## Protein content of ovary from juvenile female rhesus macaques (rows 1–257 of 4373)

Whole ovaries were collected from juvenile female rhesus macaques of about 3 years, which in this species is before or around puberty. The ovaries were part of a multi-tissue aging study. Proteins were measured by label-free DIA mass spectrometry.

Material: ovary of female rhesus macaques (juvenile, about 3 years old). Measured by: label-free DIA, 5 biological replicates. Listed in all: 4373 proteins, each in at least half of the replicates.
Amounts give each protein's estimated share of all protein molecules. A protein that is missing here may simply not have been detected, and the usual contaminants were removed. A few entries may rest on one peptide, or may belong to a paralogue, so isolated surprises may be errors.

A0A1D5Q8M5 [63000 ppm]
Albumin (EGK_15803) [58000 ppm]
A0A1D5R944 [40000 ppm]
A0A1D5Q7K7 [37000 ppm]
F6QR30 [36000 ppm]
H9Z595 [30000 ppm]
A0A1D5R3S0 [30000 ppm]
A0A1D5RBZ3 [28000 ppm]
Collagen alpha-2(I) chain (COL1A2) [27000 ppm]
A0A1D5Q690 [12000 ppm]
Hemoglobin subunit epsilon 1 (HBB) [12000 ppm]
Ig-like domain-containing protein (F6RL33) [9600 ppm]
Actin, cytoplasmic 1 (ACTA2) [9100 ppm]
Vimentin (VIM) [7600 ppm]
Collagen alpha-2(VI) chain (COL6A2) [6200 ppm]
Glyceraldehyde-3-phosphate dehydrogenase (GAPDH) [6000 ppm]
Histone H1d (EGK_14544) [5600 ppm]
Lumican (LUM) [5100 ppm]
Decorin (DCN) [5000 ppm]
Hemoglobin subunit alpha (HBA) [4400 ppm]
Mimecan (OGN) [4400 ppm]
Prolargin (PRELP) [4300 ppm]
Collagen alpha-1(VI) chain (EGK_13158) [4100 ppm]
Glutathione S-transferase (GSTM5) [3700 ppm]
Collagen alpha-3(VI) chain (COL6A3) [3700 ppm]
A0A1D5QQZ2 [3600 ppm]
Collagen alpha-1(III) chain (EGK_04613) [3600 ppm]
Triosephosphate isomerase (TPI1) [3500 ppm]
Phosphatidylethanolamine-binding protein 1 (PEBP1) [3500 ppm]
Alpha-1-antitrypsin (SERPINA1) [3400 ppm]
Annexin (ANXA5) [3400 ppm]
Peroxiredoxin-2 (PRDX2) [3300 ppm]
Ig-like domain-containing protein (F7DKI0) [3200 ppm]
Heat shock cognate 71 kDa protein (HSPA8) [3100 ppm]
Heterogeneous nuclear ribonucleoprotein K (HNRNPK) [3100 ppm]
Tubulin alpha chain (LOC710110) [3000 ppm]
Collagen alpha-1(XIV) chain (COL14A1) [2900 ppm]
A0A1D5QP80 [2900 ppm]
Heat shock protein 90 alpha family class B member 1 (HSP90AB1) [2900 ppm]
Apolipoprotein A-I (APOA1) [2700 ppm]
Elongation factor 1-alpha (EEF1A1) [2600 ppm]
Filamin-A isoform 2 (FLNA) [2600 ppm]
Pyruvate kinase (PKM2) [2600 ppm]
aldehyde dehydrogenase (NAD(+)) (ALDH2) [2600 ppm]
F7GMW9 [2500 ppm]
Annexin (ANXA6) [2500 ppm]
Heterogeneous nuclear ribonucleoproteins A2/B1 (EGK_13841) [2400 ppm]
AHNAK nucleoprotein (AHNAK) [2400 ppm]
Heat shock protein beta-1 (HSPB1) [2300 ppm]
Ig-like domain-containing protein (F6QQP0) [2300 ppm]
Serotransferrin (EGK_12095) [2300 ppm]
A0A1D5R3A7 [2200 ppm]
F7B0T9 [2200 ppm]
Rho guanine nucleotide exchange factor 11 (ARHGEF11) [2200 ppm, seen in 3 of 5]
Glutathione S-transferase (GSTP1) [2200 ppm]
Superoxide dismutase [Cu-Zn] (SOD1) [2100 ppm]
A0A1D5R9W7 [2100 ppm]
RNA helicase (MOV10) [2100 ppm]
A0A1D5QYU3 [2100 ppm]
Fibromodulin (FMOD) [2000 ppm]
A0A1D5RJF7 [2000 ppm]
A0A1D5QAJ7 [2000 ppm]
Tubulin beta chain (TUBB1) [1900 ppm]
F6USS1 [1900 ppm]
Aldo-keto reductase family 1 member B10 (AKR1B10) [1800 ppm]
Histone H2A (H2AC21) [1800 ppm]
Heat shock 70 kDa protein 1A/1B (HSPA1B) [1800 ppm]
phosphopyruvate hydratase (ENO1) [1800 ppm]
Zona pellucida sperm-binding protein 4 (ZP4) [1800 ppm]
Myosin XVB (MYO15B) [1700 ppm]
Myosin light polypeptide 6 (MYL6) [1700 ppm]
Heat shock 70 kDa protein 6 (EGK_01542) [1700 ppm]
Profilin (PFN1) [1700 ppm]
Peroxiredoxin-1 (PRDX1) [1700 ppm]
A0A1D5Q4D3 [1700 ppm]
Beta-enolase (ENO3) [1700 ppm]
Tropomyosin alpha-3 chain isoform 4 (TPM3) [1700 ppm]
Protein disulfide-isomerase (PDIA3) [1600 ppm]
Peptidyl-prolyl cis-trans isomerase (EGK_09600) [1600 ppm]
Lamin-B2 (LMNB2) [1600 ppm]
60 kDa heat shock protein, mitochondrial (HSPD1) [1600 ppm]
H9H2N4 [1600 ppm]
Heat shock protein 75 kDa, mitochondrial (TRAP1) [1500 ppm]
A0A1D5QZP3 [1500 ppm]
Peptidase S1 domain-containing protein (EGK_12957) [1500 ppm]
ATP synthase subunit beta (ATP5F1B) [1500 ppm]
ATP synthase subunit alpha (ATP5F1A) [1500 ppm]
Histone H2B (H2BC10) [1400 ppm]
Ubiquitin-ribosomal protein eS31 fusion protein (RPS27A) [1400 ppm]
A0A1D5RC92 [1400 ppm]
F7EZT6 [1300 ppm]
A0A1D5QXJ9 [1300 ppm]
Protein phosphatase 1 regulatory inhibitor subunit 2 (PPP1R2) [1300 ppm, seen in 4 of 5]
Calreticulin (CALR) [1300 ppm]
Protein S100 (S100A6) [1300 ppm]
Glutathione S-transferase (GSTM2) [1300 ppm]
aldehyde dehydrogenase (NAD(+)) (ALDH1A1) [1300 ppm]
Nucleoside diphosphate kinase (NME2) [1300 ppm]
F6U045 [1300 ppm]
Myosin-11 (MYH11) [1300 ppm]
Zona pellucida sperm-binding protein 3 (ZP3) [1300 ppm]
Desmin (DES) [1300 ppm]
Xaa-Pro aminopeptidase 3 (EGK_03076) [1200 ppm]
aldose reductase (AKR1B1) [1200 ppm]
Tropomyosin 1 (TPM1) [1200 ppm]
F6V6S9 [1200 ppm]
Nucleolin (NCL) [1200 ppm]
Piezo type mechanosensitive ion channel component 1 (PIEZO1) [1100 ppm]
A0A1D5Q4K0 [1100 ppm]
Methanethiol oxidase (SELENBP1) [1100 ppm]
Actin, cytoplasmic 1 (EGK_09087) [1000 ppm]
Arf-GAP with coiled-coil, ANK repeat and PH domain-containing protein (ACAP1) [1000 ppm]
G protein subunit beta 2 (GNB2) [1000 ppm]
F6YW79 [1000 ppm]
Peptidyl-prolyl cis-trans isomerase (PPIB) [1000 ppm]
EMILIN-1 (EMILIN1) [1000 ppm]
A0A1D5RDD4 [1000 ppm]
Heterogeneous nuclear ribonucleoprotein D0 (HNRNPD) [990 ppm]
Ig-like domain-containing protein (H9H2V9) [970 ppm]
Solute carrier family 25 member 43 (SLC25A43) [970 ppm]
Ig-like domain-containing protein (F7GMK4) [960 ppm]
Thymosin beta-4 (EGK_21311) [960 ppm]
Collagen alpha-3(VI) chain (EGK_04932) [960 ppm]
Transgelin (TAGLN) [950 ppm]
Heterogeneous nuclear ribonucleoprotein U (HNRNPU) [940 ppm]
Cofilin 1 (CFL1) [920 ppm]
Heteroous nuclear ribonucleoprotein H1 (HNRNPH1) [910 ppm]
F6SAK8 [900 ppm]
Dermatopontin (DPT) [890 ppm]
Phosphoglycerate kinase (PGK1) [890 ppm]
A0A1D5Q361 [870 ppm]
Elongation factor 2 (EEF2) [860 ppm]
ST13 Hsp70 interacting protein (ST13) [850 ppm]
E3 ubiquitin-protein ligase MYCBP2 (MYCBP2) [840 ppm, seen in 4 of 5]
Adenosylhomocysteinase (AHCY) [840 ppm]
Fascin (FSCN1) [840 ppm]
Phosphoglycerate mutase (PGAM1) [830 ppm]
EH domain containing 2 (EHD2) [830 ppm]
Histidine-rich glycoprotein (HRG) [830 ppm]
F7FKY6 [830 ppm]
A0A1D5QRL3 [810 ppm]
A0A1D5Q5I8 [810 ppm]
Histone H2A (H2AZ1) [810 ppm]
Gelsolin (GSN) [800 ppm]
Nesprin-2 (EGK_18277) [800 ppm]
Apolipoprotein A-II (APOA2) [800 ppm]
Poly(rC)-binding protein 1 (PCBP1) [790 ppm]
RNA helicase (DDX17) [780 ppm]
phosphopyruvate hydratase (ENO2) [780 ppm]
Transaldolase (TALDO1) [780 ppm]
Transitional endoplasmic reticulum ATPase (EGK_07584) [770 ppm]
Tropomyosin 4 (TPM4) [760 ppm]
Peroxiredoxin-5 (PRDX5) [760 ppm]
Endoplasmic reticulum chaperone BIP (HSPA5) [750 ppm]
L-lactate dehydrogenase (LDHB) [750 ppm]
Poly(rC) binding protein 2 (PCBP2) [750 ppm]
Ig-like domain-containing protein (EGK_18628) [750 ppm]
Malate dehydrogenase (MDH2) [740 ppm]
Peroxiredoxin-6 (PRDX6) [730 ppm]
Caldesmon (EGK_14156) [730 ppm]
Amine oxidase (MAOB) [720 ppm]
MacroH2A.1 histone (MACROH2A1) [720 ppm]
14-3-3 protein sigma (SFN) [720 ppm]
Serpin H1 (SERPINH1) [710 ppm]
Barrier-to-autointegration factor (BANF1) [710 ppm]
Synergin gamma (SYNRG) [710 ppm]
Tubulin beta chain (TUBB2B) [710 ppm]
Radixin (RDX) [710 ppm]
Small ribosomal subunit protein uS3 (RPS3) [710 ppm]
Glutathione S-transferase (GSTA3) [700 ppm]
Antithrombin-III (SERPINC1) [700 ppm]
Vinculin (VCL) [690 ppm]
Retinol binding protein 1 (RBP1) [690 ppm]
F7HJ40 [690 ppm]
Lamin B1 (LMNB1) [690 ppm]
von Willebrand factor A domain-containing protein 5A (VWA5A) [690 ppm]
10-formyltetrahydrofolate dehydrogenase (ALDH1L1) [680 ppm]
Malate dehydrogenase (EGK_05375) [670 ppm]
Caveolin-1 (CAV1) [670 ppm]
A0A1D5Q732 [660 ppm]
Electron transfer flavoprotein subunit beta (ETFB) [660 ppm]
F6TVL9 [650 ppm]
A0A1D5QNL2 [640 ppm]
small monomeric GTPase (RAB33B) [640 ppm]
A0A1D5R424 [640 ppm]
Anti-quaternary epitope monoclonal antibody light chain (F1D888) [640 ppm]
Protein S100-A10 (S100A10) [640 ppm]
Ig-like domain-containing protein (F7D7L3) [640 ppm]
Vitamin D-binding protein (GC) [640 ppm]
Isocitrate dehydrogenase [NADP] (EGK_04742) [630 ppm]
A0A1D5QW59 [610 ppm]
Thymopoietin (TMPO) [610 ppm]
Tropomyosin 2 (TPM2) [600 ppm]
H1.5 linker histone, cluster member (H1-5) [600 ppm]
t-SNARE domain containing 1 (TSNARE1) [600 ppm]
Heterogeneous nuclear ribonucleoprotein H3 isoform a (HNRNPH3) [590 ppm]
Otoferlin (EGK_05136) [580 ppm]
F6TSQ5 [580 ppm]
GTP-binding nuclear protein Ran (RAN) [580 ppm]
Dolichyl-diphosphooligosaccharide--protein glycosyltransferase subunit 1 (RPN1) [580 ppm]
A0A1D5QW32 [580 ppm]
Transketolase (TKT) [580 ppm]
RNA helicase (EGK_14701) [570 ppm]
Solute carrier family 25 member 3 (SLC25A3) [560 ppm]
Non-selective voltage-gated ion channel VDAC2 (VDAC2) [560 ppm]
Aspartate aminotransferase (GOT2) [560 ppm]
F6SYJ3 [560 ppm]
Cathepsin D (IFITM10) [550 ppm]
Caveolae associated protein 1 (CAVIN1) [550 ppm]
SUMO-activating enzyme subunit 2 (UBA2) [550 ppm]
Inositol-3-phosphate synthase 1 (ISYNA1) [550 ppm]
A0A1D5RFB1 [550 ppm]
Myosin light chain 9 (MYL9) [540 ppm]
A0A1D5Q5U3 [540 ppm]
Ig-like domain-containing protein (EGK_11172) [530 ppm]
Biglycan (BGN) [520 ppm]
Actin-depolymerizing factor (EGK_02692) [520 ppm]
Rho GTPase activating protein 31 (ARHGAP31) [520 ppm]
F7H1H7 [520 ppm]
Heterogeneous nuclear ribonucleoprotein M (HNRNPM) [520 ppm]
A-kinase anchor protein 12 isoform 1 (AKAP12) [520 ppm]
A0A1D5QBY1 [520 ppm]
CD59 glycoprotein (C14H11orf91) [500 ppm]
small monomeric GTPase (RAB1B) [500 ppm]
Protein disulfide-isomerase (P4HB) [500 ppm]
Clathrin heavy chain (CLTC) [500 ppm]
H1.10 linker histone (H1-10) [490 ppm]
Parathymosin (PTMS) [490 ppm]
Small ribosomal subunit protein uS2 (LOC106996346) [490 ppm]
Heterogeneous nuclear ribonucleoprotein A1 isoform b (HNRNPA1) [490 ppm]
Transthyretin (TTR) [480 ppm]
A0A1D5Q0T7 [480 ppm]
Large ribosomal subunit protein P2 (RPLP2) [480 ppm]
Keratin, type I cytoskeletal 19 (KRT19) [480 ppm]
Glutathione S-transferase (GSTM3) [480 ppm]
Plasminogen (PLG) [480 ppm]
DDAH family member 2, ADMA-independent (DDAH2) [470 ppm]
Hemopexin (HPX) [470 ppm]
E2 ubiquitin-conjugating enzyme (UBE2N) [470 ppm]
A0A1D5R7T7 [470 ppm]
Fibrinogen beta chain (FGB) [470 ppm]
S-(hydroxymethyl)glutathione dehydrogenase (ADH5) [460 ppm]
A0A1D5Q8Y9 [460 ppm]
F7BSH9 [460 ppm]
Glycine amidinotransferase (GATM) [460 ppm]
Large ribosomal subunit protein P1 (RPLP1) [460 ppm]
I0FIM4 [460 ppm]
IF rod domain-containing protein (EGK_07808) [450 ppm]
14-3-3 protein epsilon (YWHAE) [450 ppm]
A0A1D5Q6M3 [450 ppm]
S-formylglutathione hydrolase (ESD) [440 ppm]
Hemoglobin epsilon chain (EGK_06583) [440 ppm]
Quinone oxidoreductase (ERICH3) [440 ppm]
Core histone macro-H2A (MACROH2A2) [440 ppm]
Synaptic vesicle membrane protein VAT-1 homolog (VAT1) [440 ppm]
Myosin light chain 12B (MYL12A) [440 ppm]
Moesin (MSN) [440 ppm]

Besides albumin, haemoglobin and immunoglobulins from blood, the prominent proteins are largely stromal. They include collagens I, III, VI and XIV, the small leucine-rich proteoglycans decorin, lumican, mimecan and prolargin, and vimentin, reflecting the connective-tissue-rich ovarian stroma.